Title: Cupriavidus necator H16 proteome under nitrogen limitation compared with balanced nitrogen on gluconate

Cupriavidus necator H16 accumulates polyhydroxyalkanoate (mainly polyhydroxybutyrate) granules when growth is limited by a nutrient such as nitrogen while carbon is in excess. Cells were grown for 48 h in gluconate minimal medium with either very low (0.1 g/L) or high (16 g/L) ammonium chloride. Whole-cell proteomes of the nitrogen-limited, polyester-producing cells were compared with those from the balanced medium.

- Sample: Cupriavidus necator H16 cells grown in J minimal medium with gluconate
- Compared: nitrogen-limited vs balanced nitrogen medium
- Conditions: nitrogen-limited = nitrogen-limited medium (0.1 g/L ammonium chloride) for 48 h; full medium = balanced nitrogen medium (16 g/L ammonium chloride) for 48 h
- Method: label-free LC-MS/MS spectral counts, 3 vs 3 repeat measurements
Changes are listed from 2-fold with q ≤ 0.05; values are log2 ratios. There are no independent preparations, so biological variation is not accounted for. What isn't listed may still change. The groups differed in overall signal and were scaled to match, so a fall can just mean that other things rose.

Of 149 proteins tested, 3 were higher and none lower in “nitrogen-limited” than in “full medium”.

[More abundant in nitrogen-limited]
- cbbL2/cbbL1, Ribulose bisphosphate carboxylase large chain, plasmid [P42721] — +3.0, 3/3 agree

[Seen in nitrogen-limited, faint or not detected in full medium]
- phaP1, Phasin [Q0KBV4] — 3/3 replicates
- clpC2, ATP-dependent Clp protease ATP-binding subunit [Q0K1F3] — 3/3 replicates

Phasin PhaP1, the main protein coating polyhydroxyalkanoate granules, was detected only in nitrogen-limited cells, consistent with granule formation. The large subunit of ribulose-bisphosphate carboxylase, the CO2-fixing enzyme of the Calvin cycle, also rose strongly even though the cells were grown heterotrophically; its chromosomal and megaplasmid copies could not be told apart. The three replicates per condition are technical repeats rather than independent cultures. Only a small set of abundant proteins could be compared, so many smaller changes would go unseen.